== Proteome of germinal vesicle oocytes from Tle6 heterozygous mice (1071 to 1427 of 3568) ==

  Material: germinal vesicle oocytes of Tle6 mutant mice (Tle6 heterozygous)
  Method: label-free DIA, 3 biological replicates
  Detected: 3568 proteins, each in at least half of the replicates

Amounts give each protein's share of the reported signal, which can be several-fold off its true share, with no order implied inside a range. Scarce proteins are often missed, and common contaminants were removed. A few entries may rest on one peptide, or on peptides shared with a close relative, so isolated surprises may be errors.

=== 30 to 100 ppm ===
  Aars1
  Aarsd1
  Abcf1
  Abhd16a
  Abr
  Acaa1a
  Acad10
  Acadsb
  Acat2
  Acbd3
  Acly
  Acot13
  Adgrg1
  Agr3
  Ahsa2
  Akr1b8
  Aktip
  Aldh16a1
  Aldh3a2
  Alg13
  Amdhd2
  Ano10
  Ap1m1
  Apool
  Arf6
  Arhgap17
  Arhgef16
  Arl1
  Arl2
  Arpc2
  Arrdc1
  Aspm
  Atl3
  Atp2b1
  Atp2c1
  Atp5f1d
  Atp6ap1
  Atp6v1d
  Atp6v1h
  Axl
  Bcl2l10
  Blvra
  Bola2
  Bub1b
  Bzw1
  Ca14
  Cab39l
  Calb1
  Calcoco1
  Calu
  Capn1
  Carnmt1
  Cc2d1b
  Cd2ap
  Cds1
  Cds2
  Chmp1a
  Chmp3
  Chmp4b
  Chordc1
  Cip2a
  Ckmt1/Ckmt2
  Cndp2
  Cnot10
  Cnot2
  Cnot3
  Cnot9
  Cobll1
  Coro7
  Cox17
  Crip2
  Crk
  Csnk1a1
  Csnk2a1
  Cstf2
  Ctnna1
  Ctnnb1
  Cul3
  Cul4a
  Cxadr
  Cyfip1
  Cyp11a1
  Cyth2
  Czib
  Dazap1
  Dbndd1
  Dctpp1
  Dcun1d1
  Dcxr
  Ddx17
  Degs1
  Dhodh
  Dipk2a
  Dnajb1
  Dnajc9
  Dnm2
  Dr1
  Drap1
  Dtd2
  Dtymk
  Eci1
  Eefsec
  Eif2a
  Eif2b1
  Eif2b4
  Eif2b5
  Eif3a
  Eif3c
  Eif3d
  Eif3g
  Eif4a3
  Eif4e
  Elob
  Entpd6
  Epb41l5
  Ermp1
  Erp44
  Ewsr1
  Faah
  Faf1
  Fam114a2
  Farsb
  Fbxo38
  Fscn1
  Fsd1
  Gars1
  Gdi1
  Gfus
  Glo1
  Glod4
  Glrx
  Glrx5
  Gmfb
  Gmppb
  Gna11
  Gnb1
  Gng12
  Grpel1
  H1-2
  Hacd3
  Hadh
  Hbb-b2
  Hectd1
  Hm13
  Hmga1
  Hnrnpdl
  Hnrnph1
  Hnrnpl
  Hnrnpu
  Hscb
  Hsd17b12
  Iah1
  Iars2
  Ide
  Idh2
  Ifitm2
  Ighg2b
  Impa1
  Impdh1
  Isca1
  Itgb1
  Itpa
  Kdm1b
  Kif23
  Kntc1
  Kpna7
  Lactb
  Lamb1
  Lamtor4
  Lancl2
  Larp4b
  Lars1
  Lbr
  Lmnb2
  Lnpk
  Lrrfip2
  Mad2l1
  Map1lc3b
  Mapre2
  Mat2a
  Mcm2
  Mcm3
  Mfn1
  Micos13
  Mindy1
  Mindy3
  Mlycd
  Mrpl12
  Msra
  Mt-Cyb
  Mtus1
  Myo10
  Myo1c
  Myo5a
  Myo6
  Naa30
  Nae1
  Natd1
  Ncln
  Ndufa10
  Ndufa11
  Ndufa13
  Ndufa2
  Ndufa9
  Ndufb11
  Ndufb3
  Ndufs7
  Ndufv1
  Ndufv2
  Necap2
  Nedd8
  Nfs1
  Ngly1
  Nhlrc2
  Nit2
  Nploc4
  Npm1
  Nsdhl
  Nudcd3
  Nup62
  Ociad1
  Oog2
  Oxsr1
  Pacs1
  Pafah1b2
  Paics
  Palm3
  Pccb
  Pdcd2l
  Pdhx
  Pdk3
  Pdxp
  Pex11b
  Pfkl
  Pfkp
  Pgm2
  Pgrmc1
  Pgrmc2
  Pigk
  Pik3c3
  Pik3cd
  Pin4
  Pithd1
  Plekhb1
  Pmm2
  Ppif
  Ppp1ca
  Ppp4r1
  Ppp5c
  Preb
  Prkaa1
  Prkar1a
  Prkar2a
  Prkcd
  Psmb7
  Psmc6
  Psmd8
  Psmg1
  Pter
  Ptgfrn
  Ptgr1
  Ptpa
  Pttg1ip
  Pygb
  Rab22a
  Rab32
  Rab6a
  Rac3
  Racgap1
  Rbmxl1
  Relch
  Rexo2
  Rida
  Rpa1
  Rpl21
  Rpl5
  Rpl9
  Rras2
  RtcA
  Samhd1
  Scamp5
  Sec11a
  Sec23ip
  Septin11
  Septin7
  Serpina3k
  Serpini1
  Set
  Sf3b3
  Sfr1
  Sgta
  Sh3glb2
  Sh3kbp1
  Shcbp1
  Sil1
  Slc12a7
  Slc25a10
  Slc25a35
  Smap2
  Snap29
  Snd1
  Snrpd1
  Snrpd2
  Snrpe
  Snx18
  Snx27
  Sorbs1
  Srsf3
  Srsf6
  Srsf7
  Ssb
  Ssr4
  Ssrp1
  Stat3
  Stbd1
  Stmn1
  Stom
  Stra6
  Stt3a
  Stxbp6
  Sub1
  Sumo1
  Swi5
  Synpo
  Taldo1
  Tbc1d10a
  Tbc1d15
  Tbcc
  Tdrd1
  Tf
  Tm9sf3
  Tpm1
  Tpm4
  Tra2b
  Trappc3
  Trappc5
  Ttc5
  U2surp
  Ube2a
  Ube2o
  Ube3a
  Ubl5
  Uchl5
  Ufd1
  Ugp2
  Uqcr10
  Usp14
  Usp47
  Wars1
  Wdr13
  Wnk1
  Wnk2
  Wwc2
  Ybx1
  Ythdf2
  Zfand6
  Zfp292